SMG9 Nonsense-mediated mRNA decay factor SMG9 in Homo sapiens (entries 1 to 195 of 390)

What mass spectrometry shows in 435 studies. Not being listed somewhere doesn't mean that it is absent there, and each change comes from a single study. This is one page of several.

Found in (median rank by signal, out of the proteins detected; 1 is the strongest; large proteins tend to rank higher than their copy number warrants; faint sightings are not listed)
Hs 578T cells; no. 1200 of 5500 (1 study)
1321N1 cells; no. 1900 of 11000 (1 study)
H1688 cells; no. 1100 of 2200 (1 study)
DU145 cells; no. 1900 of 6200 (2 studies, 1800 to 2000)
SK-MEL-28 cells; no. 2600 of 11000 (1 study)
HCCLM3 cells; no. 2100 of 5800 (1 study)
myotubes; no. 1900 of 4800 (1 study)
HUVEC-CS cells; no. 2200 of 5900 (1 study)
Flp-In T-REx 293 cells; no. 2700 of 8300 (1 study)
cardiac organoids; no. 2400 of 6600 (1 study)
iPSC-derived cortical neurons; no. 2200 of 5500 (2 studies, 2200 to 2300)
NCI-H660 cells; no. 3000 of 9500 (1 study)
HL-60 cells; no. 2300 of 5600 (2 studies, 2100 to 2600)
head and neck squamous cell carcinoma tumor; no. 3000 of 9200 (1 study)
LM2 cells; no. 2700 of 7400 (1 study)
AML cells; no. 2600 of 6600 (1 study)
bone marrow mesenchymal stem cells; no. 2400 of 5500 (2 studies, 1800 to 2900)
Flp-In 293 cells; no. 2800 of 7700 (1 study)
aortic smooth muscle cells; no. 2400 of 5300 (1 study)
K029A cells; no. 2700 of 6600 (1 study)
SK-OV-3 cells; no. 2100 of 3900 (1 study)
C-28/I2 cells; no. 2100 of 3800 (1 study)
H1299 cells; no. 2900 of 7500 (2 studies, 2800 to 3100)
KBM-7 cells; no. 2900 of 7500 (1 study)
Caki-2 cells; no. 1900 of 3300 (1 study)
NCI-H1650 cells; no. 2000 of 3300 (1 study)
HMy2.C1R cells; no. 3000 of 7700 (1 study)
choroid plexus organoids; no. 2700 of 6300 (1 study)
SW480 cells; no. 3100 of 8200 (4 studies, 1800 to 3800)
LX-2 cells; no. 3000 of 7300 (2 studies, 2100 to 3800)
osteosarcoma cells; no. 2900 of 7100 (1 study)
Caki-1 cells; no. 2000 of 3400 (1 study)
K562 cells; no. 2900 of 6900 (15 studies, middle half 2200 to 3700)
BT40 cells; no. 2400 of 4600 (1 study)
BT-549 cells; no. 2800 of 6100 (2 studies, 2200 to 3400)
SaOS-2 cells; no. 2600 of 5400 (2 studies, 2400 to 2800)
telencephalic organoids; no. 2800 of 5900 (1 study)
D283 Med cells; no. 3600 of 9600 (1 study)
bronchial epithelial cells; no. 2700 of 5500 (1 study)
dermal fibroblasts; no. 2800 of 5800 (5 studies, 1300 to 4200)
A549 cells (Homo sapiens with Severe acute respiratory syndrome coronavirus 2); no. 2900 of 6000 (2 studies, 2800 to 3000)
tonsil; no. 2600 of 5000 (1 study)
MV4-11 cells; no. 3200 of 7400 (3 studies, 2200 to 5100)
A549-ACE2 cells; no. 2900 of 6000 (2 studies, 2500 to 3300)
U2OS cells; no. 2900 of 6000 (12 studies, middle half 2400 to 3400)
A549-ACE2 cells (Homo sapiens with Severe acute respiratory syndrome coronavirus 2); no. 2900 of 6000 (2 studies, 2400 to 3500)
ECRF24 cells; no. 2200 of 3300 (1 study)
Ewing sarcoma cells; no. 3300 of 7300 (1 study)
Huh7 cells (Homo sapiens with MERS coronavirus); no. 3200 of 6900 (1 study)
LPS141 cells; no. 3100 of 6600 (1 study)
MRC-5 cells (Homo sapiens with Simian adenovirus Y25 with Severe acute respiratory syndrome coronavirus 2); no. 2900 of 5900 (1 study)
T cells; no. 2600 of 4800 (2 studies, 2400 to 2900)
bone marrow mesenchymal stromal cells; no. 2900 of 5800 (1 study)
double-positive cells; no. 2900 of 5800 (1 study)
iPSC-derived neurons; no. 3500 of 8100 (3 studies, 2600 to 4000)
MD55A3 cells; no. 3400 of 7700 (1 study)
bronchial epithelial cells (Homo sapiens with Severe acute respiratory syndrome coronavirus 2); no. 2800 of 5400 (1 study)
U1 cells (Homo sapiens with Human immunodeficiency virus 1); no. 3100 of 6400 (1 study)
MCF-7 cells; no. 3300 of 7200 (13 studies, middle half 2700 to 4400)
MelJuSo cells; no. 3200 of 6700 (1 study)
U937 cells; no. 3200 of 6800 (2 studies)
bronchial epithelial cells (Homo sapiens with Severe acute respiratory syndrome-related coronavirus); no. 2900 of 5400 (1 study)
MDA-MB-468 cells; no. 3000 of 6200 (4 studies, 2300 to 3600)
ALL-SIL cells; no. 2200 of 3300 (1 study)
RKO cells; no. 3300 of 7000 (5 studies, 2500 to 4900)
MDA-MB-231 cells; no. 3000 of 5900 (17 studies, middle half 2200 to 3700)
giant cell tumor of bone cells; no. 3300 of 7000 (1 study)
osteoblasts; no. 3300 of 7100 (1 study)
aortic endothelial cells; no. 3700 of 8600 (1 study)
TEX cells; no. 3300 of 6800 (1 study)
endothelial colony forming cells; no. 3600 of 8300 (1 study)
PNT1A cells; no. 2900 of 5300 (1 study)
VCaP cells; no. 3400 of 7100 (1 study)
H4 cells; no. 2900 of 5100 (1 study)
T47D cells; no. 2900 of 5200 (2 studies, 1900 to 3900)
PC-3 cells; no. 3400 of 7200 (6 studies, 3000 to 4000)
SW620 cells; no. 3400 of 7300 (2 studies, 2400 to 4500)
HEK293 Flp-In cells; no. 3700 of 8400 (1 study)
PSN1 cells; no. 3800 of 8900 (1 study)
umbilical vein endothelial cells; no. 3100 of 5900 (2 studies, 2900 to 3300)
ERα-CALUX cells; no. 2800 of 4700 (1 study)
blood outgrowth endothelial cells; no. 3700 of 8300 (1 study)
SNU-C5 cells (Homo sapiens with Escherichia coli); no. 3900 of 9100 (1 study)
U-87 MG cells; no. 3600 of 7900 (2 studies, 3300 to 3900)
cortical organoids; no. 3200 of 6100 (1 study)
LS180 cells; no. 4200 of 11000 (1 study)
diffuse intrinsic pontine glioma cells; no. 2600 of 4100 (1 study)
neurons; no. 3100 of 5800 (1 study)
Ramos cells; no. 3300 of 6700 (2 studies, 2300 to 4400)
OVCAR-8 cells; no. 3200 of 6300 (2 studies, 3000 to 3500)
HFFF-TERT fibroblasts (Homo sapiens with Human betaherpesvirus 5); no. 3600 of 7800 (1 study)
DLD-1 cells; no. 3900 of 8900 (3 studies, 3300 to 5300)
lung endothelial cells; no. 3800 of 8500 (1 study)
skin fibroblasts; no. 3300 of 6400 (2 studies, 2600 to 4000)
kidney endothelial cells; no. 3800 of 8500 (1 study)
synovial fibroblasts; no. 3200 of 6000 (1 study)
EA.hy926 cells; no. 3700 of 7900 (2 studies, 3300 to 4000)
colon cancer cells; no. 3200 of 6100 (1 study)
Panc 10.05 cells; no. 3100 of 5500 (1 study)
MRC-5 cells; no. 3200 of 5900 (1 study)
LS1034 cells; no. 3700 of 7900 (1 study)
SNU-C5 cells; no. 3700 of 8000 (1 study)
glioma stem cells; no. 3800 of 8500 (2 studies, 3000 to 4700)
liver endothelial cells; no. 3800 of 8400 (1 study)
A549 cells; no. 3600 of 7300 (17 studies, middle half 3000 to 4100)
MOLT-4 cells; no. 3100 of 5600 (2 studies, 2400 to 3800)
HEK293T cells; no. 3400 of 6700 (20 studies, middle half 2700 to 3900)
brain endothelial cells; no. 3900 of 8500 (1 study)
HMC3 cells; no. 3800 of 8100 (2 studies, 2600 to 4900)
T-REx-293 cells; no. 3500 of 7100 (2 studies, 2600 to 4500)
SK-N-BE(2) cells; no. 3500 of 6800 (2 studies, 2800 to 4100)
melanoma cells; no. 3600 of 7400 (1 study)
MM.1S cells; no. 3500 of 7000 (3 studies, 3000 to 4300)
microglia; no. 3600 of 7200 (1 study)
colorectal cancer organoids; no. 3400 of 6400 (1 study)
lymphoma cell lines; no. 4100 of 9100 (1 study)
iPSC-derived endothelial cells; no. 3500 of 6700 (1 study)
SK-MEL-2 cells; no. 3400 of 6600 (1 study)
cardiac endothelial cells; no. 3900 of 8400 (1 study)
BT-474 cells; no. 3300 of 5800 (4 studies, 1600 to 4800)
mesenchymal stem cells; no. 3500 of 6900 (2 studies, 3200 to 3900)
pancreatic cancer cells; no. 3600 of 7000 (2 studies, 3100 to 4000)
SKOV3-IP1 cells; no. 3400 of 6300 (1 study)
cancer cell lines; no. 3600 of 6900 (2 studies, 3500 to 3600)
KM12 cells; no. 3500 of 6700 (1 study)
MKL-1 cells (Homo sapiens with Merkel cell polyomavirus); no. 2700 of 3900 (1 study)
A375 cells; no. 3400 of 6200 (8 studies, middle half 2800 to 3600)
MCF7 and T47D cells; no. 3700 of 7400 (1 study)
KM12SM cells; no. 3500 of 6700 (1 study)
articular chondrocytes; no. 3700 of 7200 (1 study)
medulloblastoma tumor; no. 4000 of 8300 (1 study)
embryoid bodies; no. 3700 of 7200 (1 study)
UM-UC-3 cells; no. 3100 of 5200 (1 study)
cancer-associated fibroblasts; no. 3500 of 6400 (1 study)
PANC-1 cells; no. 3900 of 7800 (3 studies, 2800 to 4400)
prostate cancer cells; no. 4300 of 9600 (1 study)
TIG-3 cells; no. 3600 of 6700 (1 study)
medulloblastoma; no. 3900 of 7700 (2 studies, 3800 to 3900)
GAMG cells; no. 3800 of 7400 (1 study)
A549 cells (Homo sapiens with Simian adenovirus Y25 with Severe acute respiratory syndrome coronavirus 2); no. 3500 of 6400 (1 study)
lentoid bodies; no. 4100 of 8700 (1 study)
A549 cells (Homo sapiens with Influenza A virus); no. 3700 of 7100 (4 studies, 3100 to 4100)
HT-1080 cells; no. 4000 of 8200 (3 studies, 2600 to 4200)
A549 cells (Homo sapiens with Influenza B virus); no. 3300 of 5300 (1 study)
ARPE-19 cells; no. 4100 of 8300 (1 study)
bone marrow plasma cells; no. 3500 of 5900 (1 study)
A1847 cells; no. 3000 of 4400 (1 study)
brain organoids (Homo sapiens with Oropouche virus); no. 3300 of 5200 (1 study)
OCI-AML3 cells; no. 3000 of 4300 (1 study)
BT-20 cells; no. 4100 of 8100 (1 study)
EGI-1 cells; no. 3500 of 5800 (1 study)
glioblastoma; no. 4100 of 8300 (2 studies, 3900 to 4300)
substantia nigra; no. 3300 of 5200 (1 study)
CD8+ CAR-T cells; no. 3600 of 6400 (1 study)
COR-L24 cells; no. 4200 of 8500 (1 study)
A549-ACE2 cells (Homo sapiens with Severe acute respiratory syndrome-related coronavirus); no. 3500 of 5700 (1 study)
A2780 cells; no. 4000 of 7600 (2 studies, 3800 to 4200)
VL-17A cells; no. 3600 of 6100 (1 study)
foreskin fibroblasts; no. 3900 of 7200 (1 study)
HCT116 cells; no. 3700 of 6300 (19 studies, middle half 2700 to 4000)
organotypic epidermis; no. 3800 of 6700 (1 study)
WM239A cells; no. 3900 of 7200 (1 study)
HUVEC; no. 4000 of 7500 (4 studies, 3800 to 5100)
H441 cells; no. 4100 of 7700 (2 studies, 3900 to 4300)
Huh7 cells; no. 4000 of 7600 (7 studies, 3000 to 5800)
RCC4 cells; no. 3700 of 6300 (1 study)
MEG-01 cells; no. 4000 of 7400 (1 study)
lung; no. 4600 of 9800 (2 studies, 4200 to 5000)
iPSC-derived astrocytes; no. 3900 of 6900 (2 studies)
cerebral organoids; no. 4000 of 7200 (4 studies, 2600 to 4400)
iPSC-derived microglia; no. 3800 of 6500 (1 study)
induced neurons; no. 4100 of 7600 (3 studies, 2200 to 4800)
iPSC-derived cardiomyocytes; no. 3800 of 6500 (3 studies, 3700 to 5900)
A-498 cells; no. 4000 of 7400 (1 study)
Calu-3 cells (Homo sapiens with Severe acute respiratory syndrome coronavirus 2); no. 4000 of 7400 (4 studies, 2600 to 5000)
SW1463 cells; no. 4400 of 8600 (1 study)
iPSC-derived neural cells; no. 4300 of 8300 (1 study)
HEK293 cells; no. 4000 of 7200 (25 studies, middle half 3400 to 4300)
THP-1 cells; no. 3700 of 6100 (5 studies, 2400 to 4200)
MOLM-13 cells; no. 3800 of 6600 (2 studies, 2600 to 5100)
SK-MEL-239 cells; no. 3300 of 4700 (1 study)
monocyte-derived macrophages; no. 3600 of 5700 (2 studies, 3500 to 3700)
pancreas; no. 3800 of 6400 (1 study)
Caco-2 cells; no. 4000 of 7100 (2 studies, 3100 to 4900)
MIA PaCa-2 cells; no. 3900 of 6800 (5 studies, 3300 to 4500)
HFFF2 cells (Homo sapiens with Human betaherpesvirus 5); no. 4000 of 6800 (1 study)
placenta barrier model; no. 4000 of 7000 (1 study)
KM12C cells; no. 4000 of 6800 (1 study)
A375R cells; no. 3600 of 5600 (1 study)
GSC456 glioblastoma stem cells; no. 4100 of 7000 (1 study)
Jurkat cells; no. 4200 of 7500 (8 studies, middle half 2600 to 4900)
BLM cells; no. 4300 of 7700 (1 study)
AsPC-1 cells; no. 4000 of 6700 (1 study)
renal proximal tubular epithelial cells; no. 3900 of 6400 (1 study)
A431 cells; no. 4400 of 7900 (1 study)